Rattus norvegicus Matrix metalloproteinase-14 (Mmp14) [Q10739]

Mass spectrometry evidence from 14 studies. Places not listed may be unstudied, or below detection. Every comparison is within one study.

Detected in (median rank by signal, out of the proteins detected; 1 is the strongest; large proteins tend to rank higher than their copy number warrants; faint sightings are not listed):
- Sertoli cells  rank 1100 of 4400 (1 study)
- biotube graft  rank 650 of 1600 (1 study)
- cardiac fibroblasts  rank 870 of 2800 (1 study)
- astrocytes  rank 1000 of 3700 (1 study)
- bone marrow mesenchymal stromal cells  rank 1800 of 7300 (1 study)
- heart primordium  rank 2700 of 7200 (1 study)
- cardiomyocyte-neuron co-culture  rank 1700 of 2500 (1 study)
- R28 cells  rank 2400 of 4200 (1 study)
- primitive heart tube  rank 3100 of 7100 (1 study)
- cardiomyocytes  rank 2200 of 3500 (2 studies, 1900 to 2500)
- cultured neuronal cells  rank 3000 of 6300 (1 study)
- spermatids  rank 2600 of 4200 (1 study)
- spermatocytes  rank 2800 of 4300 (1 study)

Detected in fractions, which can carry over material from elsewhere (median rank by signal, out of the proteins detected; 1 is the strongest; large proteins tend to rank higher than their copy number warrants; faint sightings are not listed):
- L6 myoblasts, membranes  rank 1300 of 6200 (1 study)

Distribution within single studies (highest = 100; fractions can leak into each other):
- tumor cell spheroids 100, microvascular fragment spheroids 96, angiotumoroids 37

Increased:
- Tbx18 transduction vs GFP transduction — neonatal rat ventricular myocytes in culture — 2.9-fold (n=5)
- 3D spheroid culture vs 2D monolayer culture — primary cells from DMBA-induced mammary tumours of female Wistar rats, expanded in culture — 2.3-fold (n=5)

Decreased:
- angiotumoroid (tumor cells plus microvascular fragments) vs tumor cell spheroid — angiotumoroids of primary rat breast tumor cells co-cultured with adipose-derived microvascular fragments in low-attachment culture vs spheroids of primary rat breast tumor cells grown in low-attachment culture — 2.6-fold (n=4)
- angiotumoroid (tumor cells plus microvascular fragments) vs microvascular fragment spheroid — angiotumoroids of primary rat breast tumor cells co-cultured with adipose-derived microvascular fragments in low-attachment culture vs spheroids of rat adipose-derived microvascular fragments grown in low-attachment culture — 2.3-fold (n=4)
- 1 day of differentiation vs undifferentiated myoblasts — membrane-enriched fraction of rat L6 myoblast cell line differentiated into myotubes — 1.4-fold (n=3)
- 3 days of differentiation vs undifferentiated myoblasts — membrane-enriched fraction of rat L6 myoblast cell line differentiated into myotubes — 1.9-fold (n=3)
- 7-day myotubes vs undifferentiated myoblasts — membrane-enriched fraction of rat L6 myoblast cell line differentiated into myotubes — 2.2-fold (n=3)

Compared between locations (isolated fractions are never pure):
- cardiac fibroblasts vs cardiomyocytes — Rattus norvegicus — 4.3-fold higher (n=3)